Title: Mus musculus Adam18, Disintegrin and metalloproteinase domain-containing protein 18

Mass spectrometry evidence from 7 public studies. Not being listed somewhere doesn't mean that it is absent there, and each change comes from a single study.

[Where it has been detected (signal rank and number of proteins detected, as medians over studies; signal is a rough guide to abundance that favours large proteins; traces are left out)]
• round spermatids: no. 2600 of 6100 (2 studies, 2300 to 2900)
• testis: no. 3700 of 5900 (3 studies, 3000 to 3900)

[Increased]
• sorted male germ cells from mouse testis | zygotene vs leptotene spermatocytes | quantified only in Zygotene (n=3)
• sorted male germ cells from mouse testis | early diplotene vs late pachytene spermatocytes | 3.1-fold (n=3)

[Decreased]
• testes of adult mice | Mov10l1 conditional knockout vs littermate control | 2.5-fold (n=5)
• testis of six-week-old male C57 mice | NHWD870 (4 mg/kg, 3 weeks) vs untreated | 1.4-fold (n=3)

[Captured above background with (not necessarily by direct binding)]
• anti-FLAG pull-downs from testis of adult mice | FLAG knock-in pull-down vs control pull-down | quantified only in FLAG knock-in (n=2)